Title: CHMP4A – Charged multivesicular body protein 4A in Sus scrofa

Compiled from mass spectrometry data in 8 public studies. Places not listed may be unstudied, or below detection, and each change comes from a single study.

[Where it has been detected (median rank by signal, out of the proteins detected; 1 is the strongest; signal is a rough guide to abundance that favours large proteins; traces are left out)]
* skeletal muscle: no. 310 of 780 (1 study)
* stomach fundus: no. 1300 of 2400 (1 study)
* pancreas: no. 2900 of 6500 (2 studies, 2600 to 3200)
* anterior pituitary cells: no. 3300 of 6400 (1 study)
* endometrium: no. 2900 of 5100 (1 study)
* pancreatic ductal organoids: no. 3900 of 8300 (1 study)

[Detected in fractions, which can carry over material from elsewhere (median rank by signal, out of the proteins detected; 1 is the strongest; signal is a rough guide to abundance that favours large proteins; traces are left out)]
* seminal plasma, extracellular vesicles: no. 470 of 1700 (1 study)